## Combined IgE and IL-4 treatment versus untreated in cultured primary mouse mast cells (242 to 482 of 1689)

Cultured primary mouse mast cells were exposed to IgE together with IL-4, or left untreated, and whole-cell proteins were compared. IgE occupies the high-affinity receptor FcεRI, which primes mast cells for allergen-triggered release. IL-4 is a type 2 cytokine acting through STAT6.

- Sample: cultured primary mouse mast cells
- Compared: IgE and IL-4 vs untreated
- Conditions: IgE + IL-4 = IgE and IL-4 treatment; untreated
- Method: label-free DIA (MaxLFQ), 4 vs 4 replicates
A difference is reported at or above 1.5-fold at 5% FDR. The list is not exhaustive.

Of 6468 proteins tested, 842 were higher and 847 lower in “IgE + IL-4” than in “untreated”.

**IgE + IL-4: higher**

| Gene name | Accession | Fold change | q |
| --- | --- | --- | --- |
| Samd14 | Q8K070 | 2.8-fold | 0.0001 |
| Slc16a1 | P53986 | 2.8-fold | 0.0004 |
| Sf3b4 | Q8QZY9 | 2.8-fold | 9e-05 |
| Mfap3 | Q922T2 | 2.8-fold | 1e-06 |
| Myl10 | A0A0G2JDZ4 | 2.8-fold | 7e-05 |
| Arl15 | Q8BGR6 | 2.8-fold | 4e-05 |
| Cbx1 | P83917 | 2.8-fold | 0.0006 |
| Mbp | P04370 | 2.8-fold | 4e-05 |
| Gda | Q9R111 | 2.8-fold | 0.004 |
| B2m | P01887 | 2.7-fold | 0.0002 |
| Aldoc | P05063 | 2.7-fold | 0.0001 |
| Rnf187 | Q8BFX1 | 2.7-fold | 6e-05 |
| Rnps1 | Q99M28 | 2.7-fold | 2e-05 |
| Selenom | Q8VHC3 | 2.7-fold | 5e-05 |
| Laptm4a | Q60961 | 2.7-fold | 0.0003 |
| Ak1 | Q9R0Y5 | 2.7-fold | 0.0007 |
| Tfrc | Q62351 | 2.7-fold | 0.0001 |
| Tasp1 | Q8R1G1 | 2.7-fold | 2e-05 |
| Cd276 | Q8VE98 | 2.6-fold | 2e-06 |
| Ptpn4 | Q9WU22 | 2.6-fold | 6e-05 |
| Ece1 | Q4PZA2 | 2.6-fold | 1e-05 |
| Tspan4 | Q9DCK3 | 2.6-fold | 6e-05 |
| Slc7a8 | Q9QXW9 | 2.6-fold | 7e-05 |
| Gp5 | O08742 | 2.6-fold | 0.001 |
| Pgrmc1 | O55022 | 2.6-fold | 2e-06 |
| Pld3 | O35405 | 2.6-fold | 3e-05 |
| Egr3 | P43300 | 2.6-fold | 0.0005 |
| Ginm1 | Q91WR6 | 2.6-fold | 4e-05 |
| Tdg | P56581 | 2.6-fold | 0.0002 |
| Ccdc28b | Q8CEG5 | 2.6-fold | 1e-05 |
| Cd300a | Q6SJQ0 | 2.6-fold | 3e-05 |
| Ppp1r3g | Q9CW07 | 2.6-fold | 2e-05 |
| Itga4 | Q00651 | 2.6-fold | 0.004 |
| Pebp1 | P70296 | 2.6-fold | 4e-05 |
| Cdh2 | P15116 | 2.6-fold | 0.0001 |
| Golm2 | Q6P2L7 | 2.6-fold | 0.0009 |
| Svip | Q3UZP4 | 2.6-fold | 2e-05 |
| Mex3c | Q05A36 | 2.5-fold | 0.003 |
| Adgrg6 | Q6F3F9 | 2.5-fold | 1e-05 |
| Fanci | Q8K368 | 2.5-fold | 0.0001 |
| Csf2rb | P26955 | 2.5-fold | 1e-06 |
| Pgrmc2 | Q80UU9 | 2.5-fold | 5e-05 |
| Relb | Q04863 | 2.5-fold | 0.001 |
| Myl6b | Q8CI43 | 2.5-fold | 2e-05 |
| Lrrc59 | Q922Q8 | 2.5-fold | 4e-05 |
| Q3U7U4 | Q3U7U4 | 2.5-fold | 0.0003 |
| Havcr2 | Q8VIM0 | 2.5-fold | 2e-05 |
| Fgfr1 | P16092 | 2.5-fold | 0.007 |
| Clcn6 | O35454 | 2.5-fold | 0.0001 |
| Slc36a1 | Q8K4D3 | 2.5-fold | 6e-06 |
| Faap20 | Q3UN58 | 2.5-fold | 0.007 |
| Brwd1 | Q921C3 | 2.5-fold | 2e-05 |
| Ptprg | Q05909 | 2.4-fold | 6e-06 |
| Scamp3 | O35609 | 2.4-fold | 4e-06 |
| Bst2 | Q8R2Q8 | 2.4-fold | 4e-06 |
| Pdia3 | P27773 | 2.4-fold | 2e-05 |
| Slc30a2 | Q2HJ10 | 2.4-fold | 3e-06 |
| Idh1 | O88844 | 2.4-fold | 3e-06 |
| Evi2b | Q8VD58 | 2.4-fold | 2e-05 |
| Hnrnpdl | Q9Z130 | 2.4-fold | 0.0001 |
| Slc7a4 | Q8BLQ7 | 2.4-fold | 0.0004 |
| Mroh1 | E0CZ22 | 2.4-fold | 2e-05 |
| Tgfbr2 | Q62312 | 2.4-fold | 2e-05 |
| Rnf19b | A2A7Q9 | 2.4-fold | 0.0004 |
| Cma1 | P21844 | 2.4-fold | 0.0005 |
| Cyb5a | P56395 | 2.4-fold | 0.0001 |
| Clcn5 | Q9WVD4 | 2.4-fold | 2e-06 |
| Tmem181a | Q3U3W2 | 2.4-fold | 0.0003 |
| Cpa3 | P15089 | 2.3-fold | 9e-05 |
| Ak2 | Q9WTP6 | 2.3-fold | 3e-06 |
| Rps28 | P62858 | 2.3-fold | 2e-05 |
| Selenof | Q9ERR7 | 2.3-fold | 4e-05 |
| Nap1l4 | Q78ZA7 | 2.3-fold | 2e-05 |
| Serinc1 | Q9QZI8 | 2.3-fold | 5e-05 |
| Slc38a1 | Q8K2P7 | 2.3-fold | 8e-05 |
| Rpl27 | P61358 | 2.3-fold | 0.0005 |
| Per1 | O35973 | 2.3-fold | 0.002 |
| Ctns | P57757 | 2.3-fold | 0.01 |
| Shfl | Q8CAK3 | 2.3-fold | 0.02 |
| Gzmb | P04187 | 2.3-fold | 7e-05 |
| Cx3cr1 | Q9Z0D9 | 2.3-fold | 6e-05 |
| Twsg1 | Q9EP52 | 2.3-fold | 0.0003 |
| Fip1l1 | Q9D824 | 2.3-fold | 0.0003 |
| Ppp1r14b | Q62084 | 2.3-fold | 0.0002 |
| Tnfrsf1b | P25119 | 2.3-fold | 0.0001 |
| Mcoln1 | Q99J21 | 2.3-fold | 0.0001 |
| Asah1 | Q9WV54 | 2.3-fold | 9e-05 |
| Ctsc | P97821 | 2.3-fold | 2e-05 |
| Znrf2 | Q71FD5 | 2.3-fold | 8e-06 |
| Cycs | P62897 | 2.2-fold | 6e-05 |
| Q5EBG8 | Q5EBG8 | 2.2-fold | 0.0002 |
| Ggct | Q9D7X8 | 2.2-fold | 0.0004 |
| Reep5 | G3X8R0 | 2.2-fold | 0.0002 |
| Rprm | Q9JJ72 | 2.2-fold | 8e-05 |
| Tpt1 | P63028 | 2.2-fold | 0.0002 |
| Ceacam1 | P31809 | 2.2-fold | 7e-05 |
| S100a13 | P97352 | 2.2-fold | 5e-05 |
| Anpep | P97449 | 2.2-fold | 0.0001 |
| Cd37 | Q61470 | 2.2-fold | 4e-05 |
| Stx7 | O70439 | 2.2-fold | 5e-06 |
| Lmbrd1 | Q8K0B2 | 2.2-fold | 0.0002 |
| Sh3bgrl3 | Q91VW3 | 2.2-fold | 5e-05 |
| Rwdd4 | Q9CPR1 | 2.2-fold | 7e-05 |
| Uhrf1bp1 | B2KF50 | 2.2-fold | 0.0005 |
| Spns3 | Q9D232 | 2.2-fold | 0.0001 |
| Pgm2l1 | Q8CAA7 | 2.2-fold | 0.0001 |
| Bet1l | O35153 | 2.2-fold | 3e-05 |
| Hddc2 | Q3SXD3 | 2.2-fold | 2e-05 |
| Anp32e | P97822 | 2.2-fold | 0.0002 |
| Decr1 | Q9CQ62 | 2.2-fold | 0.0001 |
| Itga9 | B8JK39 | 2.2-fold | 0.002 |
| Ppif | Q99KR7 | 2.2-fold | 5e-05 |
| Foxo4 | Q9WVH3 | 2.2-fold | 0.0004 |
| Stx6 | Q9JKK1 | 2.2-fold | 2e-05 |
| Lat | O54957 | 2.2-fold | 6e-05 |
| Dnajb2 | Q9QYI5 | 2.2-fold | 0.0006 |
| Ndufab1 | Q9CR21 | 2.2-fold | 8e-05 |
| Lrrc57 | Q9D1G5 | 2.2-fold | 3e-06 |
| Tom1l1 | Q923U0 | 2.2-fold | 8e-05 |
| Efcab14 | Q8BGQ6 | 2.2-fold | 5e-05 |
| Srsf5 | O35326 | 2.2-fold | 0.0002 |

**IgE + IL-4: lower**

| Gene | Protein id | Fold change | q |
| --- | --- | --- | --- |
| Spata13 | Q5DU57 | 2.5-fold | 0.006 |
| Impa2 | Q91UZ5 | 2.5-fold | 0.0008 |
| Resf1 | Q5DTW7 | 2.4-fold | 0.0007 |
| Rrm1 | P07742 | 2.4-fold | 0.0001 |
| Polr3a | B2RXC6 | 2.4-fold | 0.0002 |
| Msh2 | P43247 | 2.4-fold | 2e-05 |
| Gmfg | Q9ERL7 | 2.4-fold | 8e-05 |
| Las1l | A2BE28 | 2.4-fold | 0.0001 |
| Ubr1 | O70481 | 2.4-fold | 0.0002 |
| Kat2b | Q9JHD1 | 2.4-fold | 0.0002 |
| Nup107 | Q8BH74 | 2.4-fold | 3e-05 |
| Riox1 | Q9JJF3 | 2.4-fold | 0.001 |
| Zfhx3 | Q61329 | 2.4-fold | 0.0007 |
| Hmox1 | P14901 | 2.4-fold | 0.0006 |
| Pigo | Q9JJI6 | 2.4-fold | 0.002 |
| Senp3 | Q9EP97 | 2.4-fold | 1e-05 |
| Zfp607b | G3X9H3 | 2.4-fold | 7e-05 |
| Mrpl44 | Q9CY73 | 2.4-fold | 0.0004 |
| Aldh2 | P47738 | 2.4-fold | 0.001 |
| Fth1 | P09528 | 2.4-fold | 0.005 |
| Cep44 | Q5HZK1 | 2.4-fold | 0.0009 |
| Mrps15 | Q9DC71 | 2.3-fold | 0.001 |
| Wdr47 | Q8CGF6 | 2.3-fold | 0.006 |
| Noc4l | Q8BHY2 | 2.3-fold | 0.001 |
| Nol6 | Q8R5K4 | 2.3-fold | 0.0007 |
| Pold1 | P52431 | 2.3-fold | 9e-05 |
| Ep400 | Q8CHI8 | 2.3-fold | 0.001 |
| Imp4 | Q8VHZ7 | 2.3-fold | 0.0004 |
| Atad2 | Q8CDM1 | 2.3-fold | 4e-05 |
| Ftl1 | P29391 | 2.3-fold | 0.007 |
| 5031439G07Rik | B1APX2 | 2.3-fold | 0.002 |
| Crnkl1 | P63154 | 2.3-fold | 4e-05 |
| Pank4 | Q80YV4 | 2.3-fold | 0.0009 |
| Stag2 | O35638 | 2.3-fold | 9e-05 |
| Prpf8 | Q99PV0 | 2.3-fold | 0.0002 |
| Ints1 | Q6P4S8 | 2.3-fold | 5e-05 |
| Fbrs | Q8R089 | 2.3-fold | 0.0001 |
| Pelp1 | Q9DBD5 | 2.3-fold | 0.0001 |
| Wdr36 | Q3TA68 | 2.3-fold | 0.01 |
| Tnpo1 | Q8BFY9 | 2.3-fold | 0.0001 |
| Znf451 | Q8C0P7 | 2.3-fold | 0.001 |
| Gnl2 | Q99LH1 | 2.3-fold | 0.007 |
| Appl2 | Q8K3G9 | 2.3-fold | 0.003 |
| Gtf3c5 | Q8R2T8 | 2.3-fold | 8e-05 |
| Cpsf3 | Q9QXK7 | 2.2-fold | 0.0002 |
| Spin1 | Q61142 | 2.2-fold | 5e-05 |
| Mcm2 | P97310 | 2.2-fold | 0.0001 |
| Toe1 | Q9D2E2 | 2.2-fold | 0.0003 |
| L2hgdh | Q91YP0 | 2.2-fold | 0.002 |
| Tarbp1 | E9Q368 | 2.2-fold | 0.004 |
| Ddx56 | Q9D0R4 | 2.2-fold | 0.0004 |
| Nup155 | Q99P88 | 2.2-fold | 0.001 |
| Med12 | A2AGH6 | 2.2-fold | 0.003 |
| Agpat3 | Q9D517 | 2.2-fold | 0.006 |
| Fuca1 | Q99LJ1 | 2.2-fold | 0.002 |
| Bap1 | Q99PU7 | 2.2-fold | 0.001 |
| Kansl3 | A2RSY1 | 2.2-fold | 0.003 |
| Trappc6a | Q78XR0 | 2.2-fold | 0.0005 |
| Acot8 | P58137 | 2.2-fold | 0.004 |
| Plec | Q9QXS1 | 2.2-fold | 0.0007 |
| Vps50 | Q8CI71 | 2.2-fold | 9e-05 |
| Kif21b | Q9QXL1 | 2.2-fold | 0.001 |
| Gfm2 | Q8R2Q4 | 2.2-fold | 0.006 |
| Pdcd7 | Q9WTY1 | 2.2-fold | 0.0002 |
| Ints4 | Q8CIM8 | 2.2-fold | 0.0001 |
| Tinf2 | Q9QXG9 | 2.2-fold | 0.004 |
| Ezh2 | Q61188 | 2.2-fold | 0.0001 |
| Sms | P97355 | 2.2-fold | 4e-05 |
| Mettl18 | Q9CZ09 | 2.2-fold | 0.002 |
| Cacul1 | Q8R0X2 | 2.2-fold | 0.004 |
| Anxa2 | P07356 | 2.2-fold | 2e-05 |
| Cdyl | Q9WTK2 | 2.2-fold | 6e-05 |
| Polr2a | P08775 | 2.2-fold | 5e-05 |
| Ogt | Q8CGY8 | 2.2-fold | 0.0004 |
| Dbr1 | Q923B1 | 2.1-fold | 0.0004 |
| Cenpx | Q8C4X1 | 2.1-fold | 0.004 |
| Men1 | O88559 | 2.1-fold | 0.0002 |
| Anapc5 | Q8BTZ4 | 2.1-fold | 0.002 |
| Atm | Q62388 | 2.1-fold | 0.002 |
| Sdha | Q8K2B3 | 2.1-fold | 0.0001 |
| Kif20b | Q80WE4 | 2.1-fold | 0.008 |
| Tex10 | Q3URQ0 | 2.1-fold | 0.005 |
| Smchd1 | Q6P5D8 | 2.1-fold | 6e-05 |
| Antkmt | Q501J2 | 2.1-fold | 0.003 |
| Tbc1d8 | Q9Z1A9 | 2.1-fold | 0.03 |
| Kifbp | Q6ZPU9 | 2.1-fold | 0.002 |
| Smarca4 | Q3TKT4 | 2.1-fold | 2e-05 |
| Umps | P13439 | 2.1-fold | 0.0002 |
| Smc3 | Q9CW03 | 2.1-fold | 5e-06 |
| Arid4b | A2CG63 | 2.1-fold | 0.002 |
| Tfip11 | Q9ERA6 | 2.1-fold | 0.0001 |
| 4930572O03Rik | A0A0G2JFY7 | 2.1-fold | 0.01 |
| Terf2 | O35144 | 2.1-fold | 0.0007 |
| Gtf2h1 | Q9DBA9 | 2.1-fold | 0.002 |
| Rbmx2 | Q8R0F5 | 2.1-fold | 0.0003 |
| Wdr83 | Q9DAJ4 | 2.1-fold | 0.0003 |
| Cbll1 | Q9JIY2 | 2.1-fold | 0.0004 |
| Mon2 | Q80TL7 | 2.1-fold | 0.0002 |
| Riok2 | Q9CQS5 | 2.1-fold | 0.0001 |
| Rcl1 | Q9JJT0 | 2.1-fold | 0.0003 |
| Thada | A8C756 | 2.1-fold | 0.007 |
| Asf1a | Q9CQE6 | 2.1-fold | 0.0003 |
| Lig1 | P37913 | 2.1-fold | 0.001 |
| Ndufaf1 | Q9CWX2 | 2.1-fold | 0.001 |
| Baz2a | Q91YE5 | 2.1-fold | 0.0002 |
| Slc25a10 | Q9QZD8 | 2.1-fold | 0.002 |
| Kif2c | Q922S8 | 2.1-fold | 0.006 |
| Cdkal1 | Q91WE6 | 2.1-fold | 0.002 |
| Gltp | Q9JL62 | 2.1-fold | 0.0001 |
| Unc13b | Q9Z1N9 | 2.1-fold | 0.0002 |
| Stat6 | P52633 | 2.1-fold | 3e-05 |
| Tbc1d10c | Q8C9V1 | 2.1-fold | 0.002 |
| Cbx4 | O55187 | 2.1-fold | 0.0003 |
| Trim33 | Q99PP7 | 2.1-fold | 0.0003 |
| Prc1 | Q99K43 | 2.1-fold | 0.0006 |
| Vrk3 | Q8K3G5 | 2.1-fold | 0.0005 |
| Prmt3 | Q922H1 | 2.1-fold | 0.0002 |
| IntS13 | Q8QZV7 | 2-fold | 0.0002 |
| Xab2 | Q9DCD2 | 2-fold | 6e-05 |
| Aqr | Q8CFQ3 | 2-fold | 0.001 |